# Ribosomal protein L37 (RPL37), Sus scrofa

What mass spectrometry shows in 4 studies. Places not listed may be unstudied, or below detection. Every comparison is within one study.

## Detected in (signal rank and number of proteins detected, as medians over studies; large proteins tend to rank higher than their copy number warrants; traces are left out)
- left atrium: no. 1800 of 5200 (1 study)
- right ventricle: no. 1800 of 5000 (1 study)
- right atrium: no. 1900 of 5200 (1 study)
- pancreas: no. 2300 of 6900 (1 study)
- IPEC-J2 cells (Sus scrofa with Salmonella enterica): no. 1300 of 2100 (1 study)
- left ventricle: no. 2100 of 5000 (1 study)
- IPEC-J2 cells: no. 1400 of 2000 (1 study)
- anterior pituitary cells: no. 3200 of 6400 (1 study)